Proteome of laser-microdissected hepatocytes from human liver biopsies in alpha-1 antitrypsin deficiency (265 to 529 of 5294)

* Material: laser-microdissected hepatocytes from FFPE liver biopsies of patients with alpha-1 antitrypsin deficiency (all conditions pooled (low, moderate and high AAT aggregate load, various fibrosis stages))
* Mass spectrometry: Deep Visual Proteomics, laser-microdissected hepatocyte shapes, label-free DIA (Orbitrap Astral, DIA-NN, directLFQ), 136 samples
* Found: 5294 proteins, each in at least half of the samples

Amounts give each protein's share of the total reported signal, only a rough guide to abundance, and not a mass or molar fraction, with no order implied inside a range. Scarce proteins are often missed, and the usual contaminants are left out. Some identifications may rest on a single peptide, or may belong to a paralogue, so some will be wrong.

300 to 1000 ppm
gene	accession	description
A2M	P01023	Alpha-2-macroglobulin
AADAC	P22760	Arylacetamide deacetylase
ABCD3	P28288	ATP-binding cassette sub-family D member 3
ACACB	O00763	Acetyl-CoA carboxylase 2
ACAD11	Q709F0	Acyl-CoA dehydrogenase family member 11
ACSM2A	Q08AH3	Acyl-coenzyme A synthetase ACSM2A, mitochondrial
ACSM3	Q53FZ2	Acyl-coenzyme A synthetase ACSM3, mitochondrial
ADH6	P28332	Alcohol dehydrogenase 6
AKR1B10	O60218	Aldo-keto reductase family 1 member B10
AKR1C2	P52895	Aldo-keto reductase family 1 member C2
ALAD	P13716	Delta-aminolevulinic acid dehydratase
ALDH1L2	Q3SY69	Mitochondrial 10-formyltetrahydrofolate dehydrogenase
ANXA5	P08758	Annexin A5
APOA1	P02647	Apolipoprotein A-I
APOB	P04114	Apolipoprotein B-100
ARF4	P18085	ADP-ribosylation factor 4
ASPDH	A6ND91	Aspartate dehydrogenase domain-containing protein
ATP1A1	P05023	Sodium/potassium-transporting ATPase subunit alpha-1
BDH1	Q02338	D-beta-hydroxybutyrate dehydrogenase, mitochondrial
BPHL	Q86WA6	Serine hydrolase BPHL
CCT3	P49368	T-complex protein 1 subunit gamma
CFL2	Q9Y281	Cofilin-2
CHDH	Q8NE62	Choline dehydrogenase, mitochondrial
COL6A1	P12109	Collagen alpha-1(VI) chain
COL6A2	P12110	Collagen alpha-2(VI) chain
COPA	P53621	Coatomer subunit alpha
COX5B	P10606	Cytochrome c oxidase subunit 5B, mitochondrial
COX6C	P09669	Cytochrome c oxidase subunit 6C
CPT2	P23786	Carnitine O-palmitoyltransferase 2, mitochondrial
CRAT	P43155	Carnitine O-acetyltransferase
CTH	P32929	Cystathionine gamma-lyase
CYB5A	P00167	Cytochrome b5
CYB5R3	P00387	NADH-cytochrome b5 reductase 3
CYP27A1	Q02318	Sterol 26-hydroxylase, mitochondrial
CYP2D6	P10635	Cytochrome P450 2D6
CYP4A11	Q02928	Cytochrome P450 4A11
DDX3X	O00571	ATP-dependent RNA helicase DDX3X
DECR2	Q9NUI1	Peroxisomal 2,4-dienoyl-CoA reductase [(3E)-enoyl-CoA-producing]
DHX9	Q08211	ATP-dependent RNA helicase A
DNPEP	Q9ULA0	Aspartyl aminopeptidase
DST	Q03001	Dystonin
DYNC1H1	Q14204	Cytoplasmic dynein 1 heavy chain 1
ECH1	Q13011	Delta(3,5)-Delta(2,4)-dienoyl-CoA isomerase, mitochondrial
ECI2	O75521	Enoyl-CoA delta isomerase 2
EEF1A1	P68104	Elongation factor 1-alpha 1
EIF4A2	Q14240	Eukaryotic initiation factor 4A-II
EML3	Q32P44	Echinoderm microtubule-associated protein-like 3
ENTPD5	O75356	Nucleoside diphosphate phosphatase ENTPD5
EPB41	P11171	Protein 4.1
ETFA	P13804	Electron transfer flavoprotein subunit alpha, mitochondrial
ETFDH	Q16134	Electron transfer flavoprotein-ubiquinone oxidoreductase, mitochondrial
FAHD2A	Q96GK7	Oxaloacetate tautomerase FAHD2A, mitochondrial
FBP1	P09467	Fructose-1,6-bisphosphatase 1
FGA	P02671	Fibrinogen alpha chain
FGG	P02679	Fibrinogen gamma chain
FLNA	P21333	Filamin-A
FMO5	P49326	Flavin-containing monooxygenase 5
FTH1	P02794	Ferritin heavy chain
GLB1	P16278	Beta-galactosidase
GPT	P24298	Alanine aminotransferase 1
GSTM1	P09488	Glutathione S-transferase Mu 1
GYS2	P54840	Glycogen [starch] synthase, liver
H3-7	Q5TEC6	Histone H3-7
H6PD	O95479	GDH/6PGL endoplasmic bifunctional protein
HAAO	P46952	3-hydroxyanthranilate 3,4-dioxygenase
HDLBP	Q00341	Vigilin
HIBCH	Q6NVY1	3-hydroxyisobutyryl-CoA hydrolase, mitochondrial
HINT2	Q9BX68	Adenosine 5'-monophosphoramidase HINT2
HMGCL	P35914	Hydroxymethylglutaryl-CoA lyase, mitochondrial
HNRNPA1	P09651	Heterogeneous nuclear ribonucleoprotein A1
HNRNPK	P61978	Heterogeneous nuclear ribonucleoprotein K
HP	P00738	Haptoglobin
HSD17B10	Q99714	3-hydroxyacyl-CoA dehydrogenase type-2
HSPG2	P98160	Basement membrane-specific heparan sulfate proteoglycan core protein
ITM2B	Q9Y287	Integral membrane protein 2B
IVD	P26440	Isovaleryl-CoA dehydrogenase, mitochondrial
LGALS3BP	Q08380	Galectin-3-binding protein
LMAN2	Q12907	Vesicular integral-membrane protein VIP36
LONP1	P36776	Lon protease homolog, mitochondrial
LRP1	Q07954	Prolow-density lipoprotein receptor-related protein 1
LRPPRC	P42704	Leucine-rich PPR motif-containing protein, mitochondrial
MAOB	P27338	Amine oxidase [flavin-containing] B
MBL2	P11226	Mannose-binding protein C
MGST2	Q99735	Microsomal glutathione S-transferase 2
MOGS	Q13724	Mannosyl-oligosaccharide glucosidase
MYL6	P60660	Myosin light polypeptide 6
MYO1B	O43795	Unconventional myosin-Ib
NAPRT	Q6XQN6	Nicotinate phosphoribosyltransferase
NCL	P19338	Nucleolin
NDUFA4	O00483	Cytochrome c oxidase subunit NDUFA4
NDUFS1	P28331	NADH-ubiquinone oxidoreductase 75 kDa subunit, mitochondrial
NIT2	Q9NQR4	Omega-amidase NIT2
OGDH	Q02218	2-oxoglutarate dehydrogenase complex component E1
PABPC1	P11940	Polyadenylate-binding protein 1
PAICS	P22234	Bifunctional phosphoribosylaminoimidazole carboxylase/phosphoribosylaminoimidazole succinocarboxamide synthetase
PBLD	P30039	Phenazine biosynthesis-like domain-containing protein
PCCA	P05165	Propionyl-CoA carboxylase alpha chain, mitochondrial
PCCB	P05166	Propionyl-CoA carboxylase beta chain, mitochondrial
PGRMC2	O15173	Membrane-associated progesterone receptor component 2
PLCH2	O75038	1-phosphatidylinositol 4,5-bisphosphate phosphodiesterase eta-2
PON1	P27169	Serum paraoxonase/arylesterase 1
PPP2R5D	Q14738	Serine/threonine-protein phosphatase 2A 56 kDa regulatory subunit delta isoform
PRDX1	Q06830	Peroxiredoxin-1
PRDX5	P30044	Peroxiredoxin-5, mitochondrial
PRKDC	P78527	DNA-dependent protein kinase catalytic subunit
PSAT1	Q9Y617	Phosphoserine aminotransferase
PSMA2	P25787	Proteasome subunit alpha type-2
PSMA5	P28066	Proteasome subunit alpha type-5
PSMA7	O14818	Proteasome subunit alpha type-7
PSMC1	P62191	26S proteasome regulatory subunit 4
PTBP1	P26599	Polypyrimidine tract-binding protein 1
RACK1	P63244	Small ribosomal subunit protein RACK1
RPL12	P30050	Large ribosomal subunit protein uL11
RPL13A	P40429	Large ribosomal subunit protein uL13
RPL4	P36578	Large ribosomal subunit protein uL4
RPL6	Q02878	Large ribosomal subunit protein eL6
RPL7A	P62424	Large ribosomal subunit protein eL8
RPLP0	P05388	Large ribosomal subunit protein uL10
RPN2	P04844	Dolichyl-diphosphooligosaccharide--protein glycosyltransferase subunit 2
RPS16	P62249	Small ribosomal subunit protein uS9
RPS19	P39019	Small ribosomal subunit protein eS19
RPS4X	P62701	Small ribosomal subunit protein eS4, X isoform
RPSA	P08865	Small ribosomal subunit protein uS2
S100A8	P05109	Protein S100-A8
SCCPDH	Q8NBX0	Saccharopine dehydrogenase-like oxidoreductase
SCYL1	Q96KG9	N-terminal kinase-like protein
SEC14L2	O76054	SEC14-like protein 2
SERPINC1	P01008	Antithrombin-III
SFXN1	Q9H9B4	Sideroflexin-1
SLK	Q9H2G2	STE20-like serine/threonine-protein kinase
SORD	Q00796	Sorbitol dehydrogenase
SPRYD4	Q8WW59	SPRY domain-containing protein 4
SQOR	Q9Y6N5	Sulfide:quinone oxidoreductase, mitochondrial
SSR4	P51571	Translocon-associated protein subunit delta
SUCLG1	P53597	Succinate--CoA ligase [ADP/GDP-forming] subunit alpha, mitochondrial
TALDO1	P37837	Transaldolase
TKT	P29401	Transketolase
TLN1	Q9Y490	Talin-1
TMED9	Q9BVK6	Transmembrane emp24 domain-containing protein 9
TMEM200C	A6NKL6	Transmembrane protein 200C
TPM1	P09493	Tropomyosin alpha-1 chain
TRAP1	Q12931	Heat shock protein 75 kDa, mitochondrial
TUBB4B	P68371	Tubulin beta-4B chain
UBA1	P22314	Ubiquitin-like modifier-activating enzyme 1
UGGT1	Q9NYU2	UDP-glucose:glycoprotein glucosyltransferase 1
UGT1A4	P22310	UDP-glucuronosyltransferase 1A4
UGT1A6	P19224	UDP-glucuronosyltransferase 1A6
UPB1	Q9UBR1	Beta-ureidopropionase
VCP	P55072	Transitional endoplasmic reticulum ATPase
VDAC1	P21796	Non-selective voltage-gated ion channel VDAC1
XDH	P47989	Xanthine dehydrogenase/oxidase
XRCC6	P12956	X-ray repair cross-complementing protein 6
YWHAZ	P63104	14-3-3 protein zeta/delta

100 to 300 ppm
gene name	accession	description
ACOX3	O15254	Peroxisomal acyl-coenzyme A oxidase 3
ACSS3	Q9H6R3	Acyl-CoA synthetase short-chain family member 3, mitochondrial
ADH5	P11766	Alcohol dehydrogenase class-3
AKR1D1	P51857	Aldo-keto reductase family 1 member D1
AKR7A2	O43488	Aflatoxin B1 aldehyde reductase member 2
AP2M1	Q96CW1	AP-2 complex subunit mu
APCS	P02743	Serum amyloid P-component
APRT	P07741	Adenine phosphoribosyltransferase
ARF3/ARF1	P61204	ADP-ribosylation factor 3
ATP5PD	O75947	ATP synthase peripheral stalk subunit d, mitochondrial
AZGP1	P25311	Zinc-alpha-2-glycoprotein
BLVRB	P30043	Flavin reductase (NADPH)
BYSL	Q13895	Bystin
C1QBP	Q07021	Complement component 1 Q subcomponent-binding protein, mitochondrial
CALD1	Q05682	Caldesmon
CAND1	Q86VP6	Cullin-associated NEDD8-dissociated protein 1
CAPN1	P07384	Calpain-1 catalytic subunit
CCT2	P78371	T-complex protein 1 subunit beta
CKAP4	Q07065	Cytoskeleton-associated protein 4
CMAS	Q8NFW8	N-acylneuraminate cytidylyltransferase
CMPK1	P30085	UMP-CMP kinase
COL14A1	Q05707	Collagen alpha-1(XIV) chain
COPB2	P35606	Coatomer subunit beta'
COX4I1	P13073	Cytochrome c oxidase subunit 4 isoform 1, mitochondrial
CP	P00450	Ceruloplasmin
CS	O75390	Citrate synthase, mitochondrial
CTNNA1	P35221	Catenin alpha-1
CYCS	P99999	Cytochrome c
DAO	P14920	D-amino-acid oxidase
DDB2	Q92466	DNA damage-binding protein 2
DDX17	Q92841	Probable ATP-dependent RNA helicase DDX17
DDX39B	Q13838	Spliceosome RNA helicase DDX39B
EEF1D	P29692	Elongation factor 1-delta
EML4	Q9HC35	Echinoderm microtubule-associated protein-like 4
ERGIC1	Q969X5	Endoplasmic reticulum-Golgi intermediate compartment protein 1
ERP29	P30040	Endoplasmic reticulum resident protein 29
ERP44	Q9BS26	Endoplasmic reticulum resident protein 44
FAHD1	Q6P587	Oxaloacetate tautomerase FAHD1, mitochondrial
GCN1	Q92616	Stalled ribosome sensor GCN1
GNMT	Q14749	Glycine N-methyltransferase
GPD1	P21695	Glycerol-3-phosphate dehydrogenase [NAD(+)], cytoplasmic
H2BC12/H2BC12L/H2BC5/…	O60814	Histone H2B type 1-K
HAL	P42357	Histidine ammonia-lyase
HMBS	P08397	Porphobilinogen deaminase
HNRNPC	P07910	Heterogeneous nuclear ribonucleoproteins C1/C2
HNRNPD	Q14103	Heterogeneous nuclear ribonucleoprotein D0
HNRNPM	P52272	Heterogeneous nuclear ribonucleoprotein M
HNRNPR	O43390	Heterogeneous nuclear ribonucleoprotein R
HNRNPU	Q00839	Heterogeneous nuclear ribonucleoprotein U
HSDL2	Q6YN16	Hydroxysteroid dehydrogenase-like protein 2
IARS2	Q9NSE4	Isoleucine--tRNA ligase, mitochondrial
IGHG1	P01857	Immunoglobulin heavy constant gamma 1
ISOC1	Q96CN7	Isochorismatase domain-containing protein 1
JUP	P14923	Junction plakoglobin
LSS	P48449	Lanosterol synthase
MDH1	P40925	Malate dehydrogenase, cytoplasmic
MLEC	Q14165	Malectin
MT-CO2	P00403	Cytochrome c oxidase subunit 2
MTARC2	Q969Z3	Mitochondrial amidoxime reducing component 2
MYH14	Q7Z406	Myosin-14
MYO1C	O00159	Unconventional myosin-Ic
NDUFS3	O75489	NADH dehydrogenase [ubiquinone] iron-sulfur protein 3, mitochondrial
NDUFV1	P49821	NADH dehydrogenase [ubiquinone] flavoprotein 1, mitochondrial
NDUFV2	P19404	NADH dehydrogenase [ubiquinone] flavoprotein 2, mitochondrial
NIPSNAP1	Q9BPW8	Protein NipSnap homolog 1
NUP210	Q8TEM1	Nuclear pore membrane glycoprotein 210
ORM1	P02763	Alpha-1-acid glycoprotein 1
PA2G4	Q9UQ80	Proliferation-associated protein 2G4
PDLIM5	Q96HC4	PDZ and LIM domain protein 5
PGAM1	P18669	Phosphoglycerate mutase 1
PGD	P52209	6-phosphogluconate dehydrogenase, decarboxylating
PLS3	P13797	Plastin-3
PRXL2A	Q9BRX8	Peroxiredoxin-like 2A
PSMB1	P20618	Proteasome subunit beta type-1
PSMB2	P49721	Proteasome subunit beta type-2
PSME2	Q9UL46	Proteasome activator complex subunit 2
PXMP2	Q9NR77	Peroxisomal membrane protein 2
PYGB	P11216	Glycogen phosphorylase, brain form
QDPR	P09417	Dihydropteridine reductase
RAB14	P61106	Ras-related protein Rab-14
RAB1A	P62820	Ras-related protein Rab-1A
RAB7A	P51149	Ras-related protein Rab-7a
RARS1	P54136	Arginine--tRNA ligase, cytoplasmic
RBMX	P38159	RNA-binding motif protein, X chromosome
REEP6	Q96HR9	Receptor expression-enhancing protein 6
RNPEP	Q9H4A4	Aminopeptidase B
RPL10A	P62906	Large ribosomal subunit protein uL1
RPL27A	P46776	Large ribosomal subunit protein uL15
RPLP2	P05387	Large ribosomal subunit protein P2
RPS10	P46783	Small ribosomal subunit protein eS10
RPS13	P62277	Small ribosomal subunit protein uS15
RPS20	P60866	Small ribosomal subunit protein uS10
RPS25	P62851	Small ribosomal subunit protein eS25
RPS5	P46782	Small ribosomal subunit protein uS7
RPS6	P62753	Small ribosomal subunit protein eS6
RPS8	P62241	Small ribosomal subunit protein eS8
SEC22B	O75396	Vesicle-trafficking protein SEC22b
SEC31A	O94979	Protein transport protein Sec31A
SFPQ	P23246	Splicing factor, proline- and glutamine-rich
SLC2A2	P11168	Solute carrier family 2, facilitated glucose transporter member 2
SNRNP200	O75643	U5 small nuclear ribonucleoprotein 200 kDa helicase
SOD1	P00441	Superoxide dismutase [Cu-Zn]
SULT1A1	P50225	Sulfotransferase 1A1
TAT	P17735	Tyrosine aminotransferase
UBB/UBC/RPS27A/…	P0CG47	Polyubiquitin-B
UGT1A9	O60656	UDP-glucuronosyltransferase 1A9
UQCRC2	P22695	Cytochrome b-c1 complex subunit 2, mitochondrial
UQCRFS1	P47985	Cytochrome b-c1 complex subunit Rieske, mitochondrial
USP24	Q9UPU5	Ubiquitin carboxyl-terminal hydrolase 24
VCL	P18206	Vinculin
WDR1	O75083	WD repeat-containing protein 1
YWHAE	P62258	14-3-3 protein epsilon